**Hexim2 (Protein HEXIM2) in Mus musculus**

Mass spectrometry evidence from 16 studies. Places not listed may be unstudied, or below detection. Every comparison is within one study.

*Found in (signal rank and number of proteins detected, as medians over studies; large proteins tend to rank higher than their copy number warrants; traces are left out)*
CGR8 cells	#1500 of 6000 (1 study)
E0771 cells	#3500 of 6000 (1 study)
CD8+ T cells	#4400 of 7900 (1 study)
bone marrow inflammatory monocytes	#4100 of 6700 (1 study)
retina	#4400 of 7700 (1 study)
pluripotent stem cells	#4400 of 7000 (1 study)
Th2 cells	#4700 of 7100 (1 study)
hepatoma cells	#6000 of 8600 (1 study)

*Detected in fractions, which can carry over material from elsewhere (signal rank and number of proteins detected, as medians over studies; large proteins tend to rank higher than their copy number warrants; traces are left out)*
lung, nuclear extract	#620 of 7400 (1 study)
liver, nuclear extract	#780 of 6500 (1 study)
kidney, nuclear extract	#1300 of 7200 (1 study)

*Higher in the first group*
anti-IgM + anti-CD40 + IL-4 (40 h) vs naive — B cells purified from lymph nodes of adult C57BL/6 mice — quantified only in IgM + CD40 + IL-4 (n=3)
anti-IgM + IL-4 (40 h) vs naive — B cells purified from lymph nodes of adult C57BL/6 mice — quantified only in IgM + IL-4 (n=3)

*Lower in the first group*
Myc knockout vs control — splenic follicular B cells from mice, sorted and activated in culture with anti-IgM and IL-4 for 24 h — quantified only in Control (n=3)
Slc6a6 (TauT) knockout vs wild type — Lin-negative leukemia stem cells sorted from spleens of leukemic mice — 2.5× (n=5)
24 h 2D culture of primary hepatocytes vs whole liver — primary hepatocytes isolated from liver of adult male C57BL/6NTac mice and 2D-cultured vs liver of adult male C57BL/6NTac mice — quantified only in Liver (n=8)

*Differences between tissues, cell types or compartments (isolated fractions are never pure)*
kidney vs liver, ZT4 — Mus musculus nuclear extract — 1.9× lower (n=3)
kidney vs liver, ZT10 — Mus musculus nuclear extract — 4× lower (n=3)

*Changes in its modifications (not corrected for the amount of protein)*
S13 phosphorylation (Q3TVI4): ruxolitinib and EPO vs EPO alone, wild-type JAK2 — mouse Ba/F3 pro-B cells expressing JAK2 — 1.6× higher (n=4)
S13 phosphorylation (Q3TVI4): etoposide (0.5 µM, 4 h) vs untreated — mouse embryonic stem cells grown in SILAC medium — 15× lower (n=2)
S164 phosphorylation (Q3TVI4): chronic insulin vs untreated, both insulin-stimulated — mouse 3T3-L1 adipocytes differentiated in culture — 2.9× higher (n=4)
S168 phosphorylation (Q3TVI4): JAK2 V617F vs wild-type JAK2, both untreated — mouse Ba/F3 pro-B cells expressing JAK2 — 1.7× higher (n=4)
S168 phosphorylation (Q3TVI4): ruxolitinib and EPO vs EPO alone, wild-type JAK2 — mouse Ba/F3 pro-B cells expressing JAK2 — 2.1× higher (n=4)
S52 phosphorylation (Q3TVI4): day 3 vs day 1 after plating, wild-type Erk1 — mouse NIH3T3 cell clones stably expressing human Erk1 — 3.2× higher (n=3)
S52 phosphorylation (Q3TVI4): day 3 vs day 1 after plating, Erk1 R84H — mouse NIH3T3 cell clones stably expressing human Erk1 — 2.4× higher (n=3)
S75 phosphorylation (Q3TVI4): ruxolitinib and EPO vs EPO alone, wild-type JAK2 — mouse Ba/F3 pro-B cells expressing JAK2 — 1.7× higher (n=4)
S80 phosphorylation (Q3TVI4): EPO vs untreated, wild-type JAK2 — mouse Ba/F3 pro-B cells expressing JAK2 — 1.6× lower (n=4)
S80 phosphorylation (Q3TVI4): ruxolitinib and EPO vs EPO alone, wild-type JAK2 — mouse Ba/F3 pro-B cells expressing JAK2 — 2.3× higher (n=4)